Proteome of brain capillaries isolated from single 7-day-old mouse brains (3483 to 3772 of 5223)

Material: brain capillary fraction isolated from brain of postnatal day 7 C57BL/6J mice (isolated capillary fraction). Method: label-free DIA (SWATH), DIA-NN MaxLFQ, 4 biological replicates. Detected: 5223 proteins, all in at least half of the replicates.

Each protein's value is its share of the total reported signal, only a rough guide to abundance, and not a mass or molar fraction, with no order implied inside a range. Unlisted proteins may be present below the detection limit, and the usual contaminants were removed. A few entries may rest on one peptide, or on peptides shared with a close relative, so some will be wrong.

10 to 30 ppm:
  0610012G03Rik [A0A0J9YTR2]
  Abhd17b [Q7M759]
  Acsbg1 [Q99PU5]
  Acss1 [Q99NB1]
  Adcy4 [Q91WF3]
  Adgrl3 [Q80TS3]
  Adk [P55264]
  Adss2 [P46664]
  Afap1l1 [Q8BZI0]
  Ago2 [Q8CJG0]
  Alad [P10518]
  Aldh1a2 [Q62148]
  Alg3 [Q8K2A8]
  Amfr [Q9R049]
  Ank3/Ank2 [G5E8K5]
  Apeh [Q8R146]
  Arf6 [P62331]
  Arhgap17 [Q3UIA2]
  Arl15 [Q8BGR6]
  Arl3 [Q9WUL7]
  Armcx1 [Q9CX83]
  Asrgl1 [Q8C0M9]
  Atp6v1d [P57746]
  Atp9b [P98195]
  B4galt5 [Q9JMK0]
  Babam1 [Q3UI43]
  Bcar1 [Q61140]
  Bckdk [O55028]
  Blvrb [Q923D2]
  Bola1 [Q9D8S9]
  Bptf [A2A654]
  Cab39 [Q06138]
  Cacna2d2 [Q6PHS9]
  Cadm1 [Q8R5M8]
  Ccdc88a [Q5SNZ0]
  Ccdc90b [Q8C3X2]
  Cd248 [Q91V98]
  Cdkal1 [Q91WE6]
  Cers4 [Q9D6J1]
  Chtop [Q9CY57]
  Clcn6 [O35454]
  Cldnd1 [Q9CQX5]
  Clmp [Q8R373]
  Cmpk2 [Q3U5Q7]
  Cmtr1 [Q9DBC3]
  Cnep1r1 [Q3UJ81]
  Cnksr2 [Q80YA9]
  Cnot3 [Q8K0V4]
  Cnrip1 [Q5M8N0]
  Coasy [Q9DBL7]
  Comtd1 [Q8BIG7]
  Cops7a [Q9CZ04]
  Creg1 [O88668]
  Crk [Q64010]
  Crot [Q9DC50]
  Crym [O54983]
  Csnk1e [Q9JMK2]
  Cul4b/Cul4a [A2A432]
  Cul9/Cul7 [Q80TT8]
  Dars2 [Q8BIP0]
  Ddi2 [A2ADY9]
  Ddx24 [Q9ESV0]
  Dhrsx [Q8VBZ0]
  Dhx29 [Q6PGC1]
  Dip2a [Q8BWT5]
  Dlg3 [P70175]
  Dmap1 [Q9JI44]
  Dnajb6 [O54946]
  Doc2a [Q7TNF0]
  Dock3 [Q8CIQ7]
  Dusp3 [Q9D7X3]
  Ebpl [Q9D0P0]
  Edf1 [Q9JMG1]
  Ehhadh [Q9DBM2]
  Eif4g3 [Q80XI3]
  Eif5 [P59325]
  Elmo1 [Q8BPU7]
  Eml2 [Q7TNG5]
  Enpp5 [Q9EQG7]
  Ephb2/Epha7 [P54763]
  Ephb4 [P54761]
  Evi5l [H3BKQ3]
  Exoc3 [Q6KAR6]
  Exosc10 [P56960]
  Fam120b [Q6RI63]
  Fam177a1 [Q8BR63]
  Fam8a1 [Q3URQ4]
  Fcgr2 [P08101]
  Fdps [Q920E5]
  Fhip2a [Q8CDM8]
  Fkbp4 [P30416]
  Fxyd1 [Q9Z239]
  Gal3st1 [Q9JHE4]
  Galk1 [Q9R0N0]
  Garre1 [Q8C5X1]
  Gatd1 [Q8BFQ8]
  Gba2 [Q69ZF3]
  Gda [Q9R111]
  Gfod2 [Q9CYH5]
  Gimap5/Gimap3 [Q8BWF2]
  Gjc1 [P28229]
  Gls2 [Q571F8]
  Glt8d1 [Q6NSU3]
  Gnpat [P98192]
  Gosr2 [O35166]
  Grb10 [Q60760]
  Grin1 [P35438]
  Grk2 [Q99MK8]
  Grsf1 [Q8C5Q4]
  Gsto1 [O09131]
  Gtf3c3 [Q3TMP1]
  Gtf3c5 [Q8R2T8]
  Gucy1a1 [Q9ERL9]
  Hecw1 [Q8K4P8]
  Hmcn1 [D3YXG0]
  Homer1 [Q9Z2Y3]
  Homer3 [Q99JP6]
  Hscb [Q8K3A0]
  Hsd17b7 [O88736]
  Htatsf1 [Q8BGC0]
  Huwe1 [Q7TMY8]
  Igf2bp3 [Q9CPN8]
  Ints10 [Q8K2A7]
  IntS13 [Q8QZV7]
  Ints2 [Q80UK8]
  Ipo4 [Q8VI75]
  Itm2c [Q91VK4]
  Itpa [Q9D892]
  Kcns2 [O35174]
  Kcp [Q3U492]
  Kiaa0319l [Q8K135]
  Kif21b [Q9QXL1]
  Klhl22 [Q99JN2]
  Klhl6 [Q6V595]
  Lancl1 [O89112]
  Lias [Q99M04]
  Limch1 [Q3UH68]
  Llgl1 [Q80Y17]
  Lmbrd2 [Q8C561]
  Lrch3 [Q8BVU0]
  Lrp2 [A2ARV4]
  Maged2 [Q9ER67]
  Magi3 [Q9EQJ9]
  Mal2 [Q8BI08]
  Map7d1 [A2AJI0]
  Mcm3 [P25206]
  Med24 [Q99K74]
  Mef2c [Q8CFN5]
  Metap2 [O08663]
  Mex3a [G3UYU0]
  Mical1 [Q8VDP3]
  Mmrn1 [B2RPV6]
  Mpp1 [P70290]
  Mrgbp [Q9DAT2]
  Mrpl13 [Q9D1P0]
  Mrpl34 [Q99N91]
  Mrps31 [Q61733]
  Msra [Q9D6Y7]
  Myo9b [Q9QY06]
  Nasp [Q99MD9]
  Ndufaf4 [Q9D1H6]
  Necap1 [Q9CR95]
  Nemf [Q8CCP0]
  Nova2/Nova1 [A0A1W2P872]
  Npnt [Q91V88]
  Nrdc [Q8BHG1]
  Nrxn3 [Q6P9K9]
  Nsd2 [Q8BVE8]
  Nudt9 [Q8BVU5]
  Ogfod3 [Q9D136]
  Ogfr [Q99PG2]
  P2rx7 [Q9Z1M0]
  Pak5 [Q8C015]
  Paqr7 [Q80ZE4]
  Parp9 [Q8CAS9]
  Pcna [P17918]
  Pfdn4 [Q3UWL8]
  Pgp [Q8CHP8]
  Phyhipl [Q8BGT8]
  Pin1 [Q9QUR7]
  Pip4k2b [Q80XI4]
  Plcg1 [Q62077]
  Plpp6 [Q9D4F2]
  Plppr3 [Q7TPB0]
  Polr2h [Q923G2]
  Pomt2 [Q8BGQ4]
  Porcn [Q9JJJ7]
  Ppfia3 [P60469]
  Ppp2r5a [Q6PD03]
  Ppp2r5c [Q60996]
  Prdm2 [A2A7B5]
  Prodh [Q9WU79]
  Prpf40b [Q80W14]
  Prpsap1 [Q9D0M1]
  Prrc2c [Q3TLH4]
  Psmd9 [Q9CR00]
  Ptprf [A2A8L5]
  Pum2/Pum1 [Q80U58]
  Pym1 [Q8CHP5]
  Pzp [Q61838]
  R3hdm2 [Q80TM6]
  Rab27b [Q99P58]
  Rab4b [Q91ZR1]
  Rab6b [P61294]
  Rap1gds1 [E9Q912]
  Rap2c [Q8BU31]
  Rbm42 [Q91V81]
  Rce1 [P57791]
  Rfc2 [Q9WUK4]
  Rftn2 [Q8CHX7]
  Ripor1 [Q68FE6]
  Rnh1 [Q91VI7]
  Rogdi [Q3TDK6]
  Rpa1 [Q8VEE4]
  Rpa3 [Q9CQ71]
  Rras2 [P62071]
  Rrm1 [P07742]
  Rrp1b [Q91YK2]
  Rtl8b [Q9D1F0]
  Sacs [Q9JLC8]
  Sar1b [Q9CQC9]
  Scfd2 [Q8BTY8]
  Scrib [Q80U72]
  Scrn1 [Q9CZC8]
  Scyl1 [Q9EQC5]
  Sdf4 [Q61112]
  Senp7 [Q8BUH8]
  Serinc5 [Q8BHJ6]
  Sgsh [Q9EQ08]
  Sh3pxd2b [A2AAY5]
  Shoc2 [O88520]
  Sirpa [P97797]
  Slc22a23 [Q3UHH2]
  Slc25a35 [Q5SWT3]
  Slc27a3 [O88561]
  Slc33a1 [Q99J27]
  Slc38a7 [Q8BWH0]
  Slc6a17 [Q8BJI1]
  Smdt1 [Q9DB10]
  Snapin [Q9Z266]
  Sp1 [O89090]
  Spryd7 [Q3TFQ1]
  Srgap3 [Q812A2]
  Srpk1 [O70551]
  Srpk2 [O54781]
  Stam2 [O88811]
  Stau1 [Q9Z108]
  Stk24/Stk25 [Q99KH8]
  Stx5 [Q8K1E0]
  Sugp2 [Q8CH09]
  Sugt1 [Q9CX34]
  Supv3l1 [Q80YD1]
  Syne2 [Q6ZWQ0]
  Tcaf2 [Q921K8]
  Tex264 [E9Q137]
  Tfcp2 [Q9ERA0]
  Tgfb1i1 [Q62219]
  Thbs1 [P35441]
  Tmem168 [Q91VX9]
  Tmem209 [Q8BRG8]
  Tmem35a [Q9D328]
  Tmem41a [Q9D8U2]
  Tmem86a [Q9D8N3]
  Tmem88 [Q9D0N8]
  Tmub1 [Q9JMG3]
  Tom1 [O88746]
  Tomm22 [Q9CPQ3]
  Tor1b [Q9ER41]
  Trappc11 [B2RXC1]
  Trappc8 [A0A286YCX6]
  Trnt1 [Q8K1J6]
  Tsc2 [Q61037]
  Tspan3 [Q9QY33]
  Twf2 [Q9Z0P5]
  Uba2 [Q9Z1F9]
  Ubac2 [Q8R1K1]
  Ube2i [P63280]
  Ube2k [P61087]
  Ufd1 [P70362]
  Uhrf1 [Q8VDF2]
  Unc93b1 [Q8VCW4]
  Vcan [Q62059]
  Vipas39 [Q8BGQ1]
  Vps11 [Q91W86]
  Vps18 [Q8R307]
  Vps26b [Q8C0E2]
  Wdr11 [Q8K1X1]
  Wdr46 [Q9Z0H1]
  Wdr82 [Q8BFQ4]
  Zeb2 [Q9R0G7]